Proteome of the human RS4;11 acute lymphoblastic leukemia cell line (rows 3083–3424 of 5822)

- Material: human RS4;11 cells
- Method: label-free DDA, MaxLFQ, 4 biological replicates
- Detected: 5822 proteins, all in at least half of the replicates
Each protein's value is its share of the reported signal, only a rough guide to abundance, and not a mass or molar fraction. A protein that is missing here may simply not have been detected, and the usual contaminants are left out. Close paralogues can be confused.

cAMP-regulated phosphoprotein 21 (ARPP21): 30 ppm; Interferon regulatory factor 3 (IRF3): 30 ppm; Methyl-CpG-binding domain protein 2 (MBD2): 30 ppm; Mevalonate kinase (MVK): 30 ppm; Putative lipid scramblase CLPTM1 (CLPTM1): 30 ppm; Type II inositol 1,4,5-trisphosphate 5-phosphatase (INPP5B): 30 ppm; Complement decay-accelerating factor (CD55): 30 ppm; PIH1 domain-containing protein 1 (PIH1D1): 30 ppm; Protein numb homolog (NUMB): 30 ppm; Protein furry homolog-like (FRYL): 30 ppm; Rootletin (CROCC): 30 ppm; Inner nuclear membrane protein Man1 (LEMD3): 30 ppm; Ganglioside-induced differentiation-associated protein 1 (GDAP1): 30 ppm; Nuclear receptor corepressor 2 (NCOR2): 30 ppm; SLIT-ROBO Rho GTPase-activating protein 2 (SRGAP2): 30 ppm; Ragulator complex protein LAMTOR3 (LAMTOR3): 30 ppm; DNA polymerase epsilon catalytic subunit A (POLE): 29 ppm; BRISC complex subunit Abraxas 2 (ABRAXAS2): 29 ppm; Protein max (MAX): 29 ppm; SHC-transforming protein 1 (SHC1): 29 ppm; Ubiquitin-conjugating enzyme E2 A (UBE2A): 29 ppm, detected in 3 of 4; Vacuolar protein sorting-associated protein 51 homolog (VPS51): 29 ppm; Dedicator of cytokinesis protein 7 (DOCK7): 29 ppm; Syntenin-1 (SDCBP): 29 ppm; Nucleoporin NDC1 (NDC1): 29 ppm; DNA-directed RNA polymerase II subunit RPB11-a (POLR2J/POLR2J2/POLR2J3): 29 ppm; E3 ubiquitin-protein ligase RNF113A (RNF113A): 29 ppm; Integrator complex subunit 5 (INTS5): 29 ppm; Formin-like protein 2 (FMNL2): 29 ppm.
Cytospin-B (SPECC1): 29 ppm; Transcription initiation factor TFIID subunit 6 (TAF6): 29 ppm; Chromodomain-helicase-DNA-binding protein 8 (CHD8): 29 ppm; Retinoblastoma-binding protein 5 (RBBP5): 29 ppm; Protein deacetylase HDAC6 (HDAC6): 29 ppm; RAC-alpha serine/threonine-protein kinase (AKT1): 29 ppm; Ribosome biogenesis protein NOP53 (NOP53): 29 ppm; SUZ RNA-binding domain-containing (SZRD1): 29 ppm; Activating signal cointegrator 1 complex subunit 2 (ASCC2): 29 ppm; E3 ubiquitin-protein ligase UBR1 (UBR1): 29 ppm; Oxysterol-binding protein-related protein 11 (OSBPL11): 29 ppm; Protein bicaudal D homolog 2 (BICD2): 29 ppm; RNA-binding protein FXR2 (FXR2): 29 ppm; Zinc finger matrin-type protein 2 (ZMAT2): 29 ppm; E3 ubiquitin-protein ligase TRIM21 (TRIM21): 29 ppm; Eukaryotic elongation factor 2 kinase (EEF2K): 29 ppm; DNA-directed RNA polymerase II subunit RPB9 (POLR2I): 29 ppm; Cytochrome c oxidase assembly factor 7 (COA7): 29 ppm; Bifunctional arginine demethylase and lysyl-hydroxylase JMJD6 (JMJD6): 29 ppm; Rac GTPase-activating protein 1 (RACGAP1): 29 ppm; Schlafen family member 5 (SLFN5): 29 ppm; Thioredoxin-related transmembrane protein 2 (TMX2): 29 ppm; Ras-related protein Rap-2b (RAP2B): 29 ppm; LEM domain-containing protein 2 (LEMD2): 29 ppm; HEAT repeat-containing protein 5B (HEATR5B): 29 ppm; NADPH:adrenodoxin oxidoreductase, mitochondrial (FDXR): 29 ppm; Serine-protein kinase ATM (ATM): 29 ppm; Huntingtin-interacting protein 1-related protein (HIP1R): 29 ppm; Neuroguidin (NGDN): 29 ppm.
1-phosphatidylinositol 3-phosphate 5-kinase (PIKFYVE): 29 ppm; Rho GTPase-activating protein 30 (ARHGAP30): 29 ppm; Stromal membrane-associated protein 2 (SMAP2): 29 ppm; Cap-specific mRNA (nucleoside-2'-O-)-methyltransferase 1 (CMTR1): 29 ppm; Chromatin accessibility complex protein 1 (CHRAC1): 29 ppm; ATP-dependent DNA helicase DDX31 (DDX31): 29 ppm; Erbin (ERBIN): 29 ppm; Dehydrogenase/reductase SDR family member 6 (BDH2): 29 ppm; Dual specificity protein kinase TTK (TTK): 29 ppm; Centrosome-associated protein 350 (CEP350): 29 ppm; Exportin-6 (XPO6): 29 ppm; RNA-binding protein 33 (RBM33): 29 ppm; Protein Niban 3 (NIBAN3): 28 ppm; Bridge-like lipid transfer protein family member 3A (BLTP3A): 28 ppm; DNA excision repair protein ERCC-5 (ERCC5): 28 ppm; BCL11 transcription factor A (BCL11A): 28 ppm; ER membrane protein complex subunit 8 (EMC8): 28 ppm; Peroxisomal biogenesis factor 19 (PEX19/DCAF8): 28 ppm; 2-methoxy-6-polyprenyl-1,4-benzoquinol methylase, mitochondrial (COQ5): 28 ppm; Lysine-specific demethylase 2A (KDM2A): 28 ppm; Transcription initiation factor TFIID subunit 4 (TAF4): 28 ppm; AN1-type zinc finger protein 1 (ZFAND1): 28 ppm; Large ribosomal subunit protein mL64 (GADD45GIP1): 28 ppm; Sulfotransferase 1E1 (SULT1E1): 28 ppm, detected in 3 of 4; E3 ubiquitin-protein ligase KCMF1 (KCMF1): 28 ppm; Triacylglycerol hydrolase DDHD2 (DDHD2): 28 ppm; E3 ubiquitin-protein ligase RNF126 (RNF126): 28 ppm; AP-2 complex subunit sigma (AP2S1): 28 ppm; Protein AAR2 homolog (AAR2): 28 ppm.
Sarcoplasmic/endoplasmic reticulum calcium ATPase 3 (ATP2A3): 28 ppm; Cartilage-associated protein (CRTAP): 28 ppm; 182 kDa tankyrase-1-binding protein (TNKS1BP1): 28 ppm; Vacuolar protein sorting-associated protein 28 homolog (VPS28): 28 ppm; Glutamate--cysteine ligase catalytic subunit (GCLC): 28 ppm; E3 ubiquitin-protein ligase TRIM22 (TRIM22): 28 ppm; Protein FAM98A (FAM98A): 28 ppm; WD repeat-containing protein 55 (WDR55): 28 ppm; Histone-lysine N-methyltransferase 2D (KMT2D): 28 ppm; Nuclear speckle splicing regulatory protein 1 (NSRP1): 28 ppm; Lipid scramblase CLPTM1L (CLPTM1L): 28 ppm; Zinc finger protein 280C (ZNF280C): 28 ppm; NADH dehydrogenase [ubiquinone] iron-sulfur protein 5 (NDUFS5): 28 ppm; RNA N(6)-adenosine-methyltransferase METTL16 (METTL16): 28 ppm; Ras-related protein Rab-34 (RAB34): 28 ppm; Cell division cycle protein 16 homolog (CDC16): 28 ppm; 3'-5' RNA helicase YTHDC2 (YTHDC2): 28 ppm; Bromodomain-containing protein 8 (BRD8): 28 ppm; Integrator complex subunit 9 (INTS9): 28 ppm; FK506-binding protein-like (FKBPL): 28 ppm, detected in 3 of 4; SNARE-associated protein Snapin (SNAPIN): 28 ppm; Copper transport protein ATOX1 (ATOX1): 28 ppm; Myeloid differentiation primary response protein MyD88 (MYD88): 28 ppm; Integrator complex subunit 6 (INTS6): 28 ppm; Vacuolar protein sorting-associated protein 33B (VPS33B): 28 ppm; Germinal-center associated nuclear protein (MCM3AP): 28 ppm; Non-structural maintenance of chromosomes element 3 homolog (NSMCE3): 27 ppm; Transcriptional regulator ATRX (ATRX): 27 ppm; Ubiquitin carboxyl-terminal hydrolase 34 (USP34): 27 ppm.
Mortality factor 4-like protein 2 (MORF4L2): 27 ppm; TGF-beta-activated kinase 1 and MAP3K7-binding protein 1 (TAB1): 27 ppm; Caspase-8 (CASP8): 27 ppm; Intraflagellar transport protein 25 homolog (IFT25): 27 ppm; Protein LBH (LBH): 27 ppm; Transmembrane protein 41B (TMEM41B): 27 ppm; Small ribosomal subunit protein mS25 (MRPS25): 27 ppm; Zinc finger CCCH domain-containing protein 8 (ZC3H8): 27 ppm; Vitamin K epoxide reductase complex subunit 1 (VKORC1): 27 ppm; Ubiquitin-protein ligase E3C (UBE3C): 27 ppm; HAUS augmin-like complex subunit 6 (HAUS6): 27 ppm; Interleukin-1 receptor-associated kinase 4 (IRAK4): 27 ppm; Signal transducer and activator of transcription 2 (STAT2): 27 ppm; Translocation protein SEC62 (SEC62): 27 ppm; Ubiquitin carboxyl-terminal hydrolase 25 (USP25): 27 ppm; Calcium load-activated calcium channel (TMCO1): 27 ppm; Armadillo repeat-containing protein 10 (ARMC10): 27 ppm; Mediator of RNA polymerase II transcription subunit 23 (MED23): 27 ppm; Antigen peptide transporter 1 (TAP1): 27 ppm; Signal peptidase complex catalytic subunit SEC11A (SEC11A): 27 ppm; D-glutamate cyclase, mitochondrial (DGLUCY): 27 ppm; TBC1 domain family member 22A (TBC1D22A): 27 ppm; Valine--tRNA ligase, mitochondrial (VARS2): 27 ppm; Heme A synthase COX15 (COX15): 27 ppm; Queuine tRNA-ribosyltransferase accessory subunit 2 (QTRT2): 27 ppm; Syntaxin-12 (STX12): 27 ppm; rRNA-processing protein UTP23 homolog (UTP23): 27 ppm; NADH dehydrogenase [ubiquinone] 1 subunit C2 (NDUFC2/NDUFC2-KCTD14): 27 ppm; Disks large homolog 1 (DLG1): 27 ppm.
Conserved oligomeric Golgi complex subunit 5 (COG5): 27 ppm; 7-dehydrocholesterol reductase (DHCR7): 27 ppm; 45 kDa calcium-binding protein (SDF4): 27 ppm; Adhesion G protein-coupled receptor E5 (ADGRE5): 27 ppm; Queuine tRNA-ribosyltransferase catalytic subunit 1 (QTRT1): 27 ppm; Protein C10 (C12orf57): 27 ppm; Forkhead box protein J3 (FOXJ3): 27 ppm; General transcription factor IIE subunit 1 (GTF2E1): 27 ppm; tRNA (adenine(58)-N(1))-methyltransferase catalytic subunit TRMT61A (TRMT61A): 27 ppm; U3 small nucleolar RNA-associated protein 25 homolog (UTP25): 27 ppm; Retinol dehydrogenase 11 (RDH11): 27 ppm; Vacuolar protein sorting-associated protein 26B (VPS26B): 27 ppm; COP9 signalosome complex subunit 8 (COPS8): 27 ppm; Cellular tumor antigen p53 (TP53): 27 ppm; TBC1 domain family member 13 (TBC1D13): 27 ppm; Rab5 GDP/GTP exchange factor (RABGEF1): 27 ppm; Engulfment and cell motility protein 2 (ELMO2): 27 ppm; Leucine-rich repeat and WD repeat-containing protein 1 (LRWD1): 27 ppm; M-phase phosphoprotein 8 (MPHOSPH8): 26 ppm; Dolichyl-phosphate beta-glucosyltransferase (ALG5): 26 ppm; NADH dehydrogenase [ubiquinone] 1 alpha subcomplex subunit 7 (NDUFA7): 26 ppm; Phosphorylase b kinase regulatory subunit alpha, liver isoform (PHKA2): 26 ppm; Protein VAC14 homolog (VAC14): 26 ppm; Exosome complex component RRP40 (EXOSC3): 26 ppm; Inositol 1,4,5-trisphosphate receptor-interacting protein (ITPRIP): 26 ppm; Proteasomal ATPase-associated factor 1 (PAAF1): 26 ppm; SCY1-like protein 2 (SCYL2): 26 ppm; Adaptin ear-binding coat-associated protein 2 (NECAP2): 26 ppm; Large ribosomal subunit protein uL24m (MRPL24): 26 ppm.
Plasma membrane calcium-transporting ATPase 1 (ATP2B1): 26 ppm; 3-ketodihydrosphingosine reductase (KDSR): 26 ppm; Glycogen synthase kinase-3 beta (GSK3B): 26 ppm; Choline transporter-like protein 1 (SLC44A1): 26 ppm; Zinc finger MYM-type protein 2 (ZMYM2): 26 ppm; Translational activator of cytochrome c oxidase 1 (TACO1): 26 ppm; BRCA2-interacting transcriptional repressor EMSY (EMSY): 26 ppm; Eukaryotic translation initiation factor 4E-binding protein 2 (EIF4EBP2): 26 ppm; DNA-directed RNA polymerase III subunit RPC5 (POLR3E): 26 ppm; Phospholipid-transporting ATPase IG (ATP11C): 26 ppm; Thioredoxin reductase 2, mitochondrial (TXNRD2): 26 ppm; Ubiquitin domain-containing protein UBFD1 (UBFD1): 26 ppm; Apoptosis regulator Bcl-2 (BCL2): 26 ppm; Homeobox protein Meis1 (MEIS1): 26 ppm; DNA-directed RNA polymerase II subunit RPB7 (POLR2G): 26 ppm; Origin recognition complex subunit 4 (ORC4): 26 ppm; Proline-rich protein PRCC (PRCC): 26 ppm; E3 ubiquitin-protein ligase makorin-2 (MKRN2): 26 ppm; Small ribosomal subunit protein uS10m (MRPS10): 26 ppm; Deoxycytidylate deaminase (DCTD): 26 ppm; Serine/threonine-protein phosphatase 6 regulatory ankyrin repeat subunit A (ANKRD28): 26 ppm; Charged multivesicular body protein 2b (CHMP2B): 26 ppm; SAP30-binding protein (SAP30BP): 26 ppm; Endoplasmic reticulum junction formation protein lunapark (LNPK): 26 ppm; Surfeit locus protein 4 (SURF4): 26 ppm; Large ribosomal subunit protein mL62 (MRPL58): 26 ppm; Chitobiosyldiphosphodolichol beta-mannosyltransferase (ALG1): 26 ppm; Ras GTPase-activating protein 1 (RASA1): 26 ppm; Endophilin-A2 (SH3GL1): 26 ppm.
Transmembrane emp24 domain-containing protein 7 (TMED7/TICAM2): 26 ppm; Protein ENL (MLLT1): 26 ppm; Cysteine protease ATG4B (ATG4B): 25 ppm; Protein KTI12 homolog (KTI12): 25 ppm; Centromere protein C (CENPC): 25 ppm; G patch domain-containing protein 8 (GPATCH8): 25 ppm; Histone RNA hairpin-binding protein (SLBP): 25 ppm; Small integral membrane protein 24 (SMIM24): 25 ppm; H/ACA ribonucleoprotein complex subunit 3 (NOP10): 25 ppm; tRNA (uracil-5-)-methyltransferase homolog A (TRMT2A): 25 ppm; Pseudouridine-5'-phosphatase (PUDP): 25 ppm; Spindle and kinetochore-associated protein 3 (SKA3): 25 ppm; Trafficking protein particle complex subunit 11 (TRAPPC11): 25 ppm; Brefeldin A-inhibited guanine nucleotide-exchange protein 2 (ARFGEF2): 25 ppm; Cysteine desulfurase (NFS1): 25 ppm; Lysosomal alpha-glucosidase (GAA): 25 ppm; Protein-lysine N-trimethyltransferase SMYD5 (SMYD5): 25 ppm; Cytochrome c oxidase subunit 7A2, mitochondrial (COX7A2): 25 ppm; Ubiquitin-conjugating enzyme E2 E2 (UBE2E2): 25 ppm; Ubiquitin conjugation factor E4 B (UBE4B): 25 ppm; Programmed cell death protein 2-like (PDCD2L): 25 ppm; Bromodomain-containing protein 7 (BRD7): 25 ppm; Muskelin (MKLN1): 25 ppm; Transcription factor Dp-1 (TFDP1): 25 ppm; Cyclin-dependent kinase 2-associated protein 1 (CDK2AP1/CDK2AP2): 25 ppm; RING finger protein 214 (RNF214): 25 ppm; Nucleolar MIF4G domain-containing protein 1 (NOM1): 25 ppm; Zinc finger protein OZF (ZNF146): 25 ppm; Large ribosomal subunit protein uL2m (MRPL2): 25 ppm.
Ubiquitin-conjugating enzyme E2 Q1 (UBE2Q1): 25 ppm; Kinetochore-associated protein DSN1 homolog (DSN1): 25 ppm; NADH dehydrogenase [ubiquinone] 1 beta subcomplex subunit 6 (NDUFB6): 25 ppm; Transmembrane 9 superfamily member 4 (TM9SF4): 25 ppm; B-cell antigen receptor complex-associated protein alpha chain (CD79A): 25 ppm; Calcium/calmodulin-dependent protein kinase type 1D (CAMK1D): 25 ppm; E3 ubiquitin-protein ligase Itchy homolog (ITCH): 25 ppm; Phosphatidylinositol 4-phosphate 5-kinase type-1 alpha (PIP5K1A): 25 ppm; Vesicle transport protein SEC20 (BNIP1): 25 ppm; Probable JmjC domain-containing histone demethylation protein 2C (JMJD1C): 25 ppm; Signal peptidase complex subunit 3 (SPCS3): 25 ppm; tRNA:m(4)X modification enzyme TRM13 homolog (TRMT13): 25 ppm; Methyltransferase-like 26 (METTL26): 25 ppm; Charged multivesicular body protein 5 (CHMP5): 25 ppm; Protein SCO2 homolog, mitochondrial (SCO2): 25 ppm; Large ribosomal subunit protein uL10m (MRPL10): 25 ppm; N-acetylglucosamine-6-sulfatase (GNS): 25 ppm; Large ribosomal subunit protein uL23m (MRPL23): 25 ppm; CD48 antigen (CD48): 25 ppm; Lysine-specific demethylase 5C (KDM5C): 25 ppm; POZ-, AT hook-, and zinc finger-containing protein 1 (PATZ1): 25 ppm; TBC1 domain family member 10B (TBC1D10B): 25 ppm; RNA polymerase I-specific transcription initiation factor RRN3 (RRN3): 25 ppm; ADP-ribosylation factor-like protein 1 (ARL1): 25 ppm; E3 ubiquitin-protein ligase RNF181 (RNF181): 25 ppm; PALM2-AKAP2 fusion protein (PALM2AKAP2): 25 ppm; Cytoplasmic dynein 1 light intermediate chain 2 (DYNC1LI2): 25 ppm; PDZ and LIM domain protein 5 (PDLIM5): 25 ppm; Unconventional myosin-Ig (MYO1G): 25 ppm.
Acyl-coenzyme A thioesterase 2, mitochondrial (ACOT2): 25 ppm; Prostaglandin reductase 2 (PTGR2): 25 ppm; Inactive tyrosine-protein kinase 7 (PTK7): 25 ppm; Syntaxin-5 (STX5): 25 ppm; Cytoplasmic 60S subunit biogenesis factor ZNF622 (ZNF622): 24 ppm; Nuclear cap-binding protein subunit 2 (NCBP2): 24 ppm; 3'-5' exoribonuclease 1 (ERI1): 24 ppm; Mediator of RNA polymerase II transcription subunit 14 (MED14): 24 ppm; Fragile X messenger ribonucleoprotein 1 (FMR1): 24 ppm; Dynamin-binding protein (DNMBP): 24 ppm; Zinc finger protein 22 (ZNF22): 24 ppm; Mitogen-activated protein kinase kinase kinase 7 (MAP3K7): 24 ppm; Trafficking protein particle complex subunit 3 (TRAPPC3): 24 ppm; Transcription factor 20 (TCF20): 24 ppm; RNA 3'-terminal phosphate cyclase-like protein (RCL1): 24 ppm; Uncharacterized protein KIAA1143 (KIAA1143): 24 ppm; DCN1-like protein 5 (DCUN1D5): 24 ppm; Zinc finger protein 428 (ZNF428): 24 ppm; GPI-anchor transamidase component PIGT (PIGT): 24 ppm; NADH dehydrogenase [ubiquinone] 1 beta subcomplex subunit 7 (NDUFB7): 24 ppm; RNA exonuclease 4 (REXO4): 24 ppm; Small ribosomal subunit protein mS40 (MRPS18B): 24 ppm; Protein OS-9 (OS9): 24 ppm; Zinc finger protein 148 (ZNF148): 24 ppm; Peptide-N(4)-(N-acetyl-beta-glucosaminyl)asparagine amidase (NGLY1): 24 ppm; Mediator of RNA polymerase II transcription subunit 12 (MED12): 24 ppm; Dihydroorotate dehydrogenase (quinone), mitochondrial (DHODH): 24 ppm; Cytosolic Fe-S cluster assembly factor NUBP1 (NUBP1): 24 ppm; Snurportin-1 (SNUPN): 24 ppm.
NmrA-like family domain-containing protein 1 (NMRAL1): 24 ppm; Ubiquitin-related modifier 1 (URM1): 24 ppm; ADP-ribosylation factor-binding protein GGA3 (GGA3): 24 ppm; Phosphorylated adapter RNA export protein (PHAX): 24 ppm; Negative elongation factor E (NELFE): 24 ppm; CCR4-NOT transcription complex subunit 4 (CNOT4): 24 ppm; Kinesin light chain 2 (KLC2): 24 ppm; Quinone oxidoreductase-like protein 1 (CRYZL1): 24 ppm; Synaptojanin-2-binding protein (SYNJ2BP): 24 ppm; Cleavage and polyadenylation specificity factor subunit 4 (CPSF4): 24 ppm; AT-rich interactive domain-containing protein 4B (ARID4B): 24 ppm; Protein tyrosine phosphatase type IVA 2 (PTP4A2): 24 ppm; Microsomal glutathione S-transferase 2 (MGST2): 24 ppm; TraB domain-containing protein (TRABD): 24 ppm; mRNA (2'-O-methyladenosine-N(6)-)-methyltransferase (PCIF1): 24 ppm; Nuclear transcription factor Y subunit beta (NFYB): 24 ppm; Stomatin (STOM): 24 ppm; von Willebrand factor A domain-containing protein 8 (VWA8): 24 ppm; Polycomb complex protein BMI-1 (BMI1): 24 ppm; All-trans-retinol 13,14-reductase (RETSAT): 24 ppm; Peptidyl-tRNA hydrolase 2, mitochondrial (PTRH2): 24 ppm; Transforming acidic coiled-coil-containing protein 1 (TACC1): 24 ppm; Arf-GAP domain and FG repeat-containing protein 2 (AGFG2): 24 ppm, detected in 2 of 4; WD repeat-containing protein 48 (WDR48): 24 ppm; MHC class II regulatory factor RFX1 (RFX1): 24 ppm; Regulator of microtubule dynamics protein 3 (RMDN3): 24 ppm; AP2-associated protein kinase 1 (AAK1): 24 ppm; S1 RNA-binding domain-containing protein 1 (SRBD1): 24 ppm; Leydig cell tumor 10 kDa protein homolog (C19orf53): 24 ppm.
Serine/threonine-protein kinase A-Raf (ARAF): 24 ppm; Complex I assembly factor TIMMDC1, mitochondrial (TIMMDC1): 24 ppm; TOX high mobility group box family member 4 (TOX4): 24 ppm; NF-kappa-B inhibitor beta (NFKBIB): 24 ppm; Acylphosphatase-1 (ACYP1): 24 ppm; Striatin-4 (STRN4): 24 ppm; Ribosome-releasing factor 2, mitochondrial (GFM2): 24 ppm; UPF0449 protein C19orf25 (C19orf25): 24 ppm; Protein NDRG3 (NDRG3): 24 ppm; Copper chaperone for superoxide dismutase (CCS): 24 ppm; Transmembrane emp24 domain-containing protein 4 (TMED4): 24 ppm; DNA-directed RNA polymerase II subunit RPB4 (POLR2D): 24 ppm; EKC/KEOPS complex subunit TPRKB (TPRKB): 24 ppm; Dual specificity protein phosphatase 12 (DUSP12): 24 ppm; Ribosome production factor 1 (RPF1): 24 ppm; Cytochrome c oxidase assembly factor 4 homolog, mitochondrial (COA4): 24 ppm; cAMP-dependent protein kinase catalytic subunit alpha (PRKACA): 24 ppm; Copine-2 (CPNE2): 24 ppm; Mediator of RNA polymerase II transcription subunit 16 (MED16): 24 ppm; N-terminal Xaa-Pro-Lys N-methyltransferase 1 (NTMT1): 23 ppm; Nucleotide triphosphate diphosphatase NUDT15 (NUDT15): 23 ppm; Acyl-coenzyme A thioesterase 13 (ACOT13): 23 ppm; BRCA1-associated RING domain protein 1 (BARD1): 23 ppm.